**GSR, Glutathione reductase, Equus caballus [F7DTP2]**

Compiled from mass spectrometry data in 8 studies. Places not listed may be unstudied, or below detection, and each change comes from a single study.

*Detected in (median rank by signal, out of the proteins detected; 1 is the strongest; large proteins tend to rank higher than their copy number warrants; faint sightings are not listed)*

uterine fluid: rank 180 of 360 (1 study)
superficial digital flexor tendon: rank 790 of 4600 (1 study)
common digital extensor tendon: rank 770 of 3800 (1 study)
left ventricle: rank 890 of 3600 (2 studies, 510 to 1300)
deep digital flexor tendon: rank 930 of 3900 (1 study)
left atrium: rank 830 of 3100 (3 studies, 600 to 1200)
right atrium: rank 990 of 3900 (2 studies, 600 to 1400)
myofibroblasts: rank 1100 of 3200 (1 study)
right ventricle: rank 1300 of 4600 (1 study)
articular cartilage: rank 1200 of 3000 (1 study)

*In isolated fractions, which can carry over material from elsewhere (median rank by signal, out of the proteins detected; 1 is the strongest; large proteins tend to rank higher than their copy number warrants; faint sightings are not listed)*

blood plasma, depleted of abundant proteins: rank 240 of 930 (1 study)